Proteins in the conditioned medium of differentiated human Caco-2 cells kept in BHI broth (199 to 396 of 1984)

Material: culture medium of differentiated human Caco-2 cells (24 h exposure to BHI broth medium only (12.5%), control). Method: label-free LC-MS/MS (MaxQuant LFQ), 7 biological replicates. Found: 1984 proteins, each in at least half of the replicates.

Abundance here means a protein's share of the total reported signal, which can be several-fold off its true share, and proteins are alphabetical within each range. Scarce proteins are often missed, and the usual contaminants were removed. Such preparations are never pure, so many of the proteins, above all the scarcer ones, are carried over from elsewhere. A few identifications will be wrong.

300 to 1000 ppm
AARS1 (Alanine--tRNA ligase, cytoplasmic): usual location: cytoplasm and nucleus; ABHD14B (Putative protein-lysine deacylase ABHD14B): usual location: cytoplasm and nucleus; ACAT1 (Acetyl-CoA acetyltransferase, mitochondrial): usual location: mitochondrion; ACTN1 (Alpha-actinin-1): usual location: cytoplasm and cytoskeleton; ACTR3 (Actin-related protein 3): usual location: cytoplasm and cytoskeleton; ADH5 (Alcohol dehydrogenase class-3): usual location: cytoplasm; ADK (Adenosine kinase): usual location: nucleus and cytoplasm; AKR1A1 (Aldo-keto reductase family 1 member A1): usual location: cytoplasm and cytosol; AKR1B1 (Aldo-keto reductase family 1 member B1): usual location: cytoplasm; AKR1C3 (Aldo-keto reductase family 1 member C3): usual location: cytoplasm; ALDH18A1 (Delta-1-pyrroline-5-carboxylate synthase): usual location: mitochondrion; ALDOC (Fructose-bisphosphate aldolase C); ANP32B (Acidic leucine-rich nuclear phosphoprotein 32 family member B): usual location: nucleus and cytoplasm; ANXA4 (Annexin A4): usual location: zymogen granule membrane; ANXA5 (Annexin A5); ARPC3 (Actin-related protein 2/3 complex subunit 3): usual location: cytoplasm and cytoskeleton; ARPC4 (Actin-related protein 2/3 complex subunit 4): usual location: cytoplasm and cytoskeleton; ATOX1 (Copper transport protein ATOX1); ATP5F1A (ATP synthase F(1) complex subunit alpha, mitochondrial): usual location: mitochondrion and cell membrane; BANF1 (Barrier-to-autointegration factor): usual location: nucleus and chromosome; CALU (Calumenin): usual location: endoplasmic reticulum and Golgi; CAP1 (Adenylyl cyclase-associated protein 1): usual location: cell membrane; CARHSP1 (Calcium-regulated heat-stable protein 1): usual location: cytoplasm and p-body; CBR1 (Carbonyl reductase [NADPH] 1): usual location: cytoplasm; CCT2 (T-complex protein 1 subunit beta): usual location: cytoplasm; CCT4 (T-complex protein 1 subunit delta): usual location: cytoplasm and melanosome; CCT5 (T-complex protein 1 subunit epsilon): usual location: cytoplasm and cytoskeleton.
CCT7 (T-complex protein 1 subunit eta): usual location: cytoplasm; CDH1 (Cadherin-1): usual location: cell junction and adherens junction; CDK1 (Cyclin-dependent kinase 1): usual location: nucleus and cytoplasm; CLTC (Clathrin heavy chain 1): usual location: cytoplasmic vesicle membrane and membrane; CMPK1 (UMP-CMP kinase): usual location: nucleus and cytoplasm; COL6A1 (Collagen alpha-1(VI) chain): usual location: secreted and extracellular space; COPG1 (Coatomer subunit gamma-1): usual location: cytoplasm and Golgi; CORO1C (Coronin-1C): usual location: cell membrane and cell projection; CPVL (Probable serine carboxypeptidase CPVL); CREG1 (Protein CREG1): usual location: secreted; CSE1L (Exportin-2): usual location: cytoplasm and nucleus; CSTB (Cystatin-B): usual location: cytoplasm and nucleus; CTSC (Dipeptidyl peptidase 1): usual location: lysosome; CTSL (Procathepsin L): usual location: lysosome and apical cell membrane; CTSZ (Cathepsin Z): usual location: lysosome; CYCS (Cytochrome c): usual location: mitochondrion; DDAH1 (N(G),N(G)-dimethylarginine dimethylaminohydrolase 1); DDAH2 (Putative hydrolase DDAH2): usual location: cytoplasm and mitochondrion; DDX39B (Spliceosome RNA helicase DDX39B): usual location: nucleus and cytoplasm; DLD (Dihydrolipoyl dehydrogenase, mitochondrial): usual location: mitochondrion and nucleus; DPYSL2 (Dihydropyrimidinase-related protein 2): usual location: cytoplasm and cytosol; DSTN (Destrin); ECHS1 (Enoyl-CoA hydratase, mitochondrial): usual location: mitochondrion; ECI1 (Enoyl-CoA delta isomerase 1, mitochondrial): usual location: mitochondrion; EEF1D (Elongation factor 1-delta): usual location: nucleus; EIF2S3/EIF2S3B (Eukaryotic translation initiation factor 2 subunit 3): usual location: cytoplasm and cytosol; EIF4A1 (Eukaryotic initiation factor 4A-I): usual location: cytoplasm and perinuclear region.
EIF6 (Eukaryotic translation initiation factor 6): usual location: cytoplasm and nucleus; ERH (Enhancer of rudimentary homolog): usual location: nucleus; ERO1A (ERO1-like protein alpha): usual location: endoplasmic reticulum and Golgi; FBXO2 (F-box only protein 2): usual location: cytoplasm and microsome membrane; FH (Fumarate hydratase, mitochondrial): usual location: mitochondrion and cytoplasm; FKBP1A (Peptidyl-prolyl cis-trans isomerase FKBP1A): usual location: cytoplasm and cytosol; FKBP4 (Peptidyl-prolyl cis-trans isomerase FKBP4): usual location: cytoplasm and cytosol; FUS (RNA-binding protein FUS): usual location: nucleus; GALM (Galactose mutarotase): usual location: cytoplasm; GDF15 (Growth/differentiation factor 15): usual location: secreted; GFPT1 (Glutamine--fructose-6-phosphate aminotransferase [isomerizing] 1); GGCT (Gamma-glutamylcyclotransferase); GGH (Gamma-glutamyl hydrolase): usual location: secreted and extracellular space; GLB1 (Beta-galactosidase): usual location: lysosome and cytoplasm; GLRX (Glutaredoxin-1): usual location: cytoplasm; GNPDA1 (Glucosamine-6-phosphate deaminase 1): usual location: cytoplasm; GSR (Glutathione reductase, mitochondrial): usual location: mitochondrion and cytoplasm; H1-0 (Histone H1.0): usual location: nucleus and chromosome; H1-5 (Histone H1.5): usual location: nucleus and chromosome; HADH (Hydroxyacyl-coenzyme A dehydrogenase, mitochondrial): usual location: mitochondrion; HADHB (Trifunctional enzyme subunit beta, mitochondrial): usual location: mitochondrion and endoplasmic reticulum; HMGCS2 (Hydroxymethylglutaryl-CoA synthase, mitochondrial): usual location: mitochondrion; HNRNPA3 (Heterogeneous nuclear ribonucleoprotein A3): usual location: nucleus; HNRNPAB (Heterogeneous nuclear ribonucleoprotein A/B): usual location: nucleus and cytoplasm; HNRNPF (Heterogeneous nuclear ribonucleoprotein F): usual location: nucleus and nucleoplasm; HNRNPL (Heterogeneous nuclear ribonucleoprotein L): usual location: nucleus and nucleoplasm; HNRNPU (Heterogeneous nuclear ribonucleoprotein U): usual location: nucleus and chromosome.
HSPG2 (Basement membrane-specific heparan sulfate proteoglycan core protein): usual location: secreted and extracellular space; IGF2 (Insulin-like growth factor 2): usual location: secreted; IGF2BP1 (Insulin-like growth factor 2 mRNA-binding protein 1): usual location: nucleus and cytoplasm; ILF2 (Interleukin enhancer-binding factor 2): usual location: nucleus and nucleolus; IMPDH2 (Inosine-5'-monophosphate dehydrogenase 2): usual location: cytoplasm and nucleus; KPNB1 (Importin subunit beta-1): usual location: cytoplasm and nucleus; LGALS3BP (Galectin-3-binding protein): usual location: secreted and extracellular space; LIPA (Lysosomal acid lipase/cholesteryl ester hydrolase): usual location: lysosome; LMAN2 (Vesicular integral-membrane protein VIP36): usual location: endoplasmic reticulum and Golgi; LMNA (Prelamin-A/C): usual location: nucleus and nucleoplasm; LRRC59 (Leucine-rich repeat-containing protein 59): usual location: microsome membrane and endoplasmic reticulum; LTA4H (Leukotriene A-4 hydrolase): usual location: cytoplasm; MACROH2A1 (Core histone macro-H2A.1): usual location: nucleus and chromosome; ME1 (NADP-dependent malic enzyme): usual location: cytoplasm; MEP1A (Meprin A subunit alpha): usual location: membrane; MTHFD1 (C-1-tetrahydrofolate synthase, cytoplasmic): usual location: cytoplasm; MTPN (Myotrophin): usual location: cytoplasm and nucleus; MYH9 (Myosin-9): usual location: cytoplasm and cytoskeleton; NACA (Nascent polypeptide-associated complex subunit alpha, muscle-specific form): usual location: cytoplasm and nucleus; NAMPT (Nicotinamide phosphoribosyltransferase): usual location: nucleus and cytoplasm; NEDD8 (Ubiquitin-like protein NEDD8): usual location: nucleus; NIPSNAP1 (Protein NipSnap homolog 1): usual location: mitochondrion; NUDT5 (ADP-sugar pyrophosphatase): usual location: nucleus; OLA1 (Obg-like ATPase 1): usual location: cytoplasm and nucleus; OTUB1 (Ubiquitin thioesterase OTUB1): usual location: cytoplasm; PA2G4 (Proliferation-associated protein 2G4): usual location: cytoplasm and nucleus; PABPC1 (Polyadenylate-binding protein 1): usual location: cytoplasm and stress granule.
PAFAH1B2 (Platelet-activating factor acetylhydrolase IB subunit alpha2): usual location: cytoplasm; PAICS (Bifunctional phosphoribosylaminoimidazole carboxylase/phosphoribosylaminoimidazole succinocarboxamide synthetase); PCMT1 (Protein-L-isoaspartate(D-aspartate) O-methyltransferase): usual location: cytoplasm and cytosol; PDIA4 (Protein disulfide-isomerase A4): usual location: endoplasmic reticulum and melanosome; PEPD (Xaa-Pro dipeptidase); PGD (6-phosphogluconate dehydrogenase, decarboxylating): usual location: cytoplasm; PHB1 (Prohibitin 1): usual location: mitochondrion and nucleus; PHGDH (D-3-phosphoglycerate dehydrogenase); PLOD3 (Multifunctional procollagen lysine hydroxylase and glycosyltransferase LH3): usual location: rough endoplasmic reticulum and endoplasmic reticulum; PPP1CA (Serine/threonine-protein phosphatase PP1-alpha catalytic subunit): usual location: cytoplasm and nucleus; PRKCSH (Glucosidase 2 subunit beta): usual location: endoplasmic reticulum; PRPF8 (Pre-mRNA-processing-splicing factor 8): usual location: nucleus; PSMA2 (Proteasome subunit alpha type-2): usual location: cytoplasm and nucleus; PSMA3 (Proteasome subunit alpha type-3): usual location: cytoplasm and nucleus; PSMA4 (Proteasome subunit alpha type-4): usual location: cytoplasm and nucleus; PSMA5 (Proteasome subunit alpha type-5): usual location: cytoplasm and nucleus; PSMB1 (Proteasome subunit beta type-1): usual location: cytoplasm and nucleus; PSMB2 (Proteasome subunit beta type-2): usual location: cytoplasm and nucleus; PSMB5 (Proteasome subunit beta type-5): usual location: cytoplasm and nucleus; PSMB7 (Proteasome subunit beta type-7): usual location: cytoplasm and nucleus; PSME1 (Proteasome activator complex subunit 1); PTGR1 (Prostaglandin reductase 1): usual location: cytoplasm; RAB1A (Ras-related protein Rab-1A): usual location: Golgi and endoplasmic reticulum; RAB6A/RAB6B (Ras-related protein Rab-6A): usual location: Golgi and cytoplasmic vesicle; RAB7A (Ras-related protein Rab-7a): usual location: cytoplasmic vesicle and phagosome membrane; RAD23B (UV excision repair protein RAD23 homolog B): usual location: nucleus and cytoplasm; RANBP1 (Ran-specific GTPase-activating protein).
RBMX (RNA-binding motif protein, X chromosome): usual location: nucleus; RBP2 (Retinol-binding protein 2): usual location: cytoplasm; RHOA (Transforming protein RhoA): usual location: cell membrane and cytoplasm; RPL10A (Large ribosomal subunit protein uL1): usual location: cytoplasm; RPL11 (Large ribosomal subunit protein uL5): usual location: nucleus and nucleolus; RPL12 (Large ribosomal subunit protein uL11): usual location: cytoplasm; RPL14 (Large ribosomal subunit protein eL14): usual location: cytoplasm; RPL15 (Large ribosomal subunit protein eL15): usual location: cytoplasm; RPL18 (Large ribosomal subunit protein eL18): usual location: cytoplasm and cytosol; RPL21 (Large ribosomal subunit protein eL21): usual location: cytoplasm and cytosol; RPL30 (Large ribosomal subunit protein eL30): usual location: cytoplasm; RPL4 (Large ribosomal subunit protein uL4): usual location: cytoplasm; RPL6 (Large ribosomal subunit protein eL6): usual location: cytoplasm and cytosol; RPLP0/RPLP0P6 (Large ribosomal subunit protein uL10): usual location: nucleus and cytoplasm; RPS10 (Small ribosomal subunit protein eS10): usual location: cytoplasm and nucleus; RPS11 (Small ribosomal subunit protein uS17): usual location: cytoplasm and nucleus; RPS12 (Small ribosomal subunit protein eS12): usual location: cytoplasm and nucleus; RPS16 (Small ribosomal subunit protein uS9): usual location: cytoplasm and nucleus; RPS2 (Small ribosomal subunit protein uS5): usual location: cytoplasm and nucleus; RPS23 (Small ribosomal subunit protein uS12): usual location: cytoplasm and cytosol; RPS24 (Small ribosomal subunit protein eS24): usual location: cytoplasm and nucleus; RPS27A/UBA52/UBB/… (Ubiquitin-ribosomal protein eS31 fusion protein): usual location: cytoplasm and nucleus; RPS3 (Small ribosomal subunit protein uS3): usual location: cytoplasm and nucleus; RPS3A (Small ribosomal subunit protein eS1): usual location: cytoplasm and nucleus; RPS4X (Small ribosomal subunit protein eS4, X isoform): usual location: cytoplasm and nucleus; RPS7 (Small ribosomal subunit protein eS7): usual location: cytoplasm and cytoskeleton; RPS8 (Small ribosomal subunit protein eS8): usual location: cytoplasm and membrane.
RPSA (Small ribosomal subunit protein uS2): usual location: cell membrane and cytoplasm; S100A10 (Protein S100-A10); SERPINB6 (Serpin B6): usual location: cytoplasm; SFPQ (Splicing factor, proline- and glutamine-rich): usual location: nucleus and cytoplasm; SH3BGRL2 (SH3 domain-binding glutamic acid-rich-like protein 2): usual location: nucleus; SLC2A3 (Solute carrier family 2, facilitated glucose transporter member 3): usual location: cell membrane and perikaryon; SNRPD3 (Small nuclear ribonucleoprotein Sm D3): usual location: cytoplasm and cytosol; SNRPE (Small nuclear ribonucleoprotein E): usual location: cytoplasm and cytosol; SOD2 (Superoxide dismutase [Mn], mitochondrial): usual location: mitochondrion; SORD (Sorbitol dehydrogenase): usual location: mitochondrion and cell projection; SRSF10 (Serine/arginine-rich splicing factor 10): usual location: nucleus and cytoplasm; SSB (Lupus La protein): usual location: nucleus; STC2 (Stanniocalcin-2): usual location: secreted; STIP1 (Stress-induced-phosphoprotein 1): usual location: cytoplasm and nucleus; SYNE1 (Nesprin-1): usual location: nucleus and cytoplasm; TBCA (Tubulin-specific chaperone A): usual location: cytoplasm and cytoskeleton; TCP1 (T-complex protein 1 subunit alpha): usual location: cytoplasm and cytosol; TFRC (Transferrin receptor protein 1): usual location: cell membrane and melanosome; TGFBI (Transforming growth factor-beta-induced protein ig-h3): usual location: secreted and extracellular space; TMPO (Lamina-associated polypeptide 2, isoforms beta/gamma): usual location: nucleus and cytoplasm; TPM3 (Tropomyosin alpha-3 chain): usual location: cytoplasm and cytoskeleton; TRIM28 (Transcription intermediary factor 1-beta): usual location: nucleus; TSN (Translin): usual location: cytoplasm and nucleus; TUFM (Elongation factor Tu, mitochondrial): usual location: mitochondrion; UBA1 (Ubiquitin-like modifier-activating enzyme 1): usual location: cytoplasm and mitochondrion; UBE2L3/UBE2L5 (Ubiquitin-conjugating enzyme E2 L3): usual location: nucleus and cytoplasm; UBE2N (Ubiquitin-conjugating enzyme E2 N): usual location: nucleus and cytoplasm.
UGDH (UDP-glucose 6-dehydrogenase); UGP2 (UTP--glucose-1-phosphate uridylyltransferase): usual location: cytoplasm; USP14 (Ubiquitin carboxyl-terminal hydrolase 14): usual location: cytoplasm and cell membrane; VCP (Transitional endoplasmic reticulum ATPase): usual location: cytoplasm and cytosol; VDAC2 (Non-selective voltage-gated ion channel VDAC2): usual location: mitochondrion and membrane; VNN1 (Pantetheinase): usual location: cell membrane; WDR1 (WD repeat-containing protein 1): usual location: cytoplasm and cytoskeleton; XRCC5 (X-ray repair cross-complementing protein 5): usual location: nucleus and nucleolus; YWHAB (14-3-3 protein beta/alpha): usual location: cytoplasm and melanosome.